## CACFD1 – Calcium channel flower homolog in Homo sapiens

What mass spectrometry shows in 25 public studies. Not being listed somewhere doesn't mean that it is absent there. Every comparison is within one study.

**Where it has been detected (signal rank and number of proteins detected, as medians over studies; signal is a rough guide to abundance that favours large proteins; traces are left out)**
telencephalic organoids | #1500 of 5900 (1 study)
jejunal enterocytes | #2300 of 6200 (1 study)
jejunal mucosa | #3000 of 6400 (1 study)
Merkel cell carcinoma xenograft tumor (Homo sapiens with Mus musculus) | #4200 of 11000 (1 study)
pancreatic neuroendocrine neoplasm | #3400 of 7000 (1 study)
liver spheroids | #3200 of 5900 (1 study)
NB1 cells | #3600 of 6700 (1 study)
jejunal enteroids | #3700 of 6700 (1 study)
iPSC-derived neuronal cells | #4100 of 7600 (1 study)
Huh7 cells (Homo sapiens with MERS coronavirus) | #3900 of 6900 (1 study)
iPSC-derived neural cells | #4500 of 8300 (1 study)
liver | #3800 of 6100 (3 studies, 3700 to 5300)
hepatocytes | #3600 of 5100 (1 study)
valve interstitial cells | #4700 of 7600 (1 study)
Huh7 cells | #4700 of 6900 (1 study)
pancreatic islets | #4700 of 6900 (1 study)

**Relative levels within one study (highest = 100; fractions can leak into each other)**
prostate cancer cell lines 100, pancreas cancer cell lines 98, stomach cancer cell lines 82, thyroid cancer cells 70, down to skin cancer cell lines 39
SK-BR-3 cells 100, HCC1187 cells 62, MCF7 cells 61, LCC2 cells 46, down to HCC1937 cells 30
HCC1419 cells 100, T47D cells 54, MCF7 cells 34, MDA-MB-157 cells 32, down to HCC38 cells 13
COG-LL-402h cells 100, COG-LL-355h cells 67, CCRF-CEM cells 67, MOLT-3 cells 66, down to ALL-PO cells 22

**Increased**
YRDC knockdown vs control knockdown, both in high threonine medium, in human GSC456 glioblastoma stem cells: 1.9-fold (n=4)
MERS-CoV infection (24 h) vs mock, in human Huh7 hepatoma cells: 1.6-fold (n=3)
day 17 of differentiation vs day 0, in human induced pluripotent stem cells differentiated into keratinocytes in culture: 1.9-fold (n=5)
basal-out suspension culture vs Matrigel culture, both in differentiation medium for 6 days, in human jejunal enteroids derived from adult stem cells: 2.1-fold (n=4)
STARD7 shRNA knockdown vs control shRNA, in human MCF7 breast cancer cells: 8.3-fold (n=3)
day 3 vs day 0 of neuronal induction, 2D culture, in human ReNcell neural stem cells differentiated into neurons: 4.1-fold (n=2)
day 8 vs day 0 of neuronal induction, 2D culture, in human ReNcell neural stem cells differentiated into neurons: 5.1-fold (n=2)
day 18 vs day 0 of neuronal induction, 2D culture, in human ReNcell neural stem cells differentiated into neurons: 3.5-fold (n=2)
day 3 vs day 0 of neuronal induction, 3D culture, in human ReNcell neural stem cells differentiated into neurons: 2.1-fold (n=2); this study has 2 more such comparisons

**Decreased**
10 mM FAC with copper vs 10 mM FAC alone, in human Huh7 hepatoma cells: quantified only in 10 mM FAC (n=4)
passage 0 vs day 17 of differentiation, in human induced pluripotent stem cells differentiated into keratinocytes in culture: 1.9-fold (n=5)
squamous cell carcinoma vs adenocarcinoma, in early-stage non-small cell lung cancer tumours: 1.3-fold (n=32)
48 h after enzymatic dissociation vs undissociated monolayer, in human induced pluripotent stem cell-derived retinal pigment epithelium monolayers: 1.6-fold (n=3)